PA0930, histidine kinase, Pseudomonas aeruginosa

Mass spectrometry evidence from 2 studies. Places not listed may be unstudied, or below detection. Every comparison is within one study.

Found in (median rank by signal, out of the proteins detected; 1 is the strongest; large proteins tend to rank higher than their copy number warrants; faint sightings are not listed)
* cultured cells; no. 2800 of 4100 (1 study)

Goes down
* 10 µM D3 vs DMSO, in Pseudomonas aeruginosa PAO1 cells: 1.7-fold (n=4)

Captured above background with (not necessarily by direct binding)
* 10 µM D3 probe enrichment vs DMSO, in streptavidin enrichments of D3 probe-labelled proteins from Pseudomonas aeruginosa PAO1 cells: 2.2-fold (n=4)